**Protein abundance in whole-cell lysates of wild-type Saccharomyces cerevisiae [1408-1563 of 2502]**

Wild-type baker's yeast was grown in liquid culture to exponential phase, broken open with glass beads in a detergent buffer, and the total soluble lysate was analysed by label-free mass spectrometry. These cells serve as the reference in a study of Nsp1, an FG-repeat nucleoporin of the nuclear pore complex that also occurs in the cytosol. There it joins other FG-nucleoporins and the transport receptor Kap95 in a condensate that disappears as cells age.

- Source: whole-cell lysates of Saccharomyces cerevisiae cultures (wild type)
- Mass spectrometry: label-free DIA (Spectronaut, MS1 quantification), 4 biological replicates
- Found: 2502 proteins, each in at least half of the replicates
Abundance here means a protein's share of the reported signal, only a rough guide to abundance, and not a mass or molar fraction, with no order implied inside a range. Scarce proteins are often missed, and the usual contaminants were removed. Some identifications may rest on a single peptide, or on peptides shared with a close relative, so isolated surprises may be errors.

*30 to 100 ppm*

| gene | accession |
| --- | --- |
| ABF2 | Q02486 |
| ADP1 | P25371 |
| ALE1 | Q08548 |
| ALG9 | P53868 |
| APE4 | P38821 |
| APL4 | Q12028 |
| APS3 | P47064 |
| ARP4 | P80428 |
| ATP12 | P22135 |
| ATP15 | P21306 |
| BAP3 | P41815 |
| BLM10 | P43583 |
| BRE5 | P53741 |
| BUD20 | Q08004 |
| BZZ1 | P38822 |
| CDC123 | Q05791 |
| CDC21 | P06785 |
| CIR1 | P42940 |
| CKB1 | P43639 |
| CKI1 | P20485 |
| COX15 | P40086 |
| COX2 | P00410 |
| DAP2 | P18962 |
| DCP2 | P53550 |
| DDI1 | P40087 |
| DIP2 | Q12220 |
| DOT6 | P40059 |
| DUR1,2 | P32528 |
| DUS1 | P53759 |
| ECM16 | Q04217 |
| EFR3 | Q03653 |
| ENP2 | P48234 |
| EUG1 | P32474 |
| FAA3 | P39002 |
| FES1 | P38260 |
| FMP41 | P53889 |
| GCD1 | P09032 |
| GLC3 | P32775 |
| GLO2 | Q05584 |
| GPI17 | Q04080 |
| GPT2 | P36148 |
| GSY2 | P27472 |
| HAT2 | P39984 |
| HBS1 | P32769 |
| HEH2 | Q03281 |
| HIS6 | P40545 |
| HMG2 | P12684 |
| HPM1 | P40481 |
| HSL7 | P38274 |
| HST2 | P53686 |
| IMP4 | P53941 |
| ISC1 | P40015 |
| KAP122 | P32767 |
| KTI12 | P34253 |
| LAS17 | Q12446 |
| LCB3 | P47013 |
| LEC1 | Q06839 |
| LRO1 | P40345 |
| LSM12 | P38828 |
| LSM6 | Q06406 |
| MAK11 | P20484 |
| MAK16 | P10962 |
| MCX1 | P38323 |
| MFT1 | P33441 |
| MIA40 | P36046 |
| MOB1 | P40484 |
| MON2 | P48563 |
| MPD2 | Q99316 |
| MRD1 | Q06106 |
| MRPL35 | Q06678 |
| MRPS35 | P53292 |
| NAB2 | P32505 |
| NCE102 | Q12207 |
| NOB1 | Q08444 |
| NOC4 | Q06512 |
| NOP14 | Q99207 |
| NOP16 | P40007 |
| NSG2 | P53898 |
| NUP100 | Q02629 |
| NUP60 | P39705 |
| NUP82 | P40368 |
| ODC2 | Q99297 |
| OSH2 | Q12451 |
| PDS5 | Q04264 |
| PNP1 | Q05788 |
| POL30 | P15873 |
| PTA1 | Q01329 |
| PTC7 | P38797 |
| PTR2 | P32901 |
| PUP1 | P25043 |
| RBK1 | P25332 |
| REI1 | P38344 |
| REX4 | Q08237 |
| RFA2 | P26754 |
| RFC1 | P38630 |
| RFC5 | P38251 |
| RIP1 | P08067 |
| RKM4 | Q12504 |
| RKR1 | Q04781 |
| RNA14 | P25298 |
| RPA12 | P32529 |
| RPB4 | P20433 |
| RPB9 | P27999 |
| RPD3 | P32561 |
| RPF1 | P38805 |
| RPS0B | P46654 |
| RTF1 | P53064 |
| SAP155 | P43612 |
| SAS10 | Q12136 |
| SDH3 | P33421 |
| SEC10 | Q06245 |
| SEC15 | P22224 |
| SEC28 | P40509 |
| SED4 | P25365 |
| SGD1 | Q06132 |
| SKI8 | Q02793 |
| SKP1 | P52286 |
| SLT2 | Q00772 |
| SMY2 | P32909 |
| SNC2 | P33328 |
| SNU71 | P53207 |
| SOL2 | P37262 |
| SPB4 | P25808 |
| SPE4 | Q12455 |
| SPN1 | Q06505 |
| SRP101 | P32916 |
| SSE2 | P32590 |
| SSQ1 | Q05931 |
| STU2 | P46675 |
| SUA7 | P29055 |
| SUC2 | P00724 |
| SUI1 | P32911 |
| SVP26 | P38869 |
| TAF14 | P35189 |
| TAH11 | P47112 |
| TAN1 | P53072 |
| TCB2 | P48231 |
| TRM2 | P33753 |
| TRS85 | P46944 |
| UBC1 | P21734 |
| UBP2 | Q01476 |
| UFD1 | P53044 |
| VAC14 | Q06708 |
| VAN1 | P23642 |
| VMA10 | P48836 |
| VMA16 | P23968 |
| VPS17 | P32913 |
| VPS35 | P34110 |
| VPS45 | P38932 |
| WWM1 | P43582 |
| YGL039W | P53183 |
| YIL108W | P40483 |
| YKR070W | P36151 |
| YLR225C | Q05948 |
| YLR413W | Q06689 |
| YPT6 | Q99260 |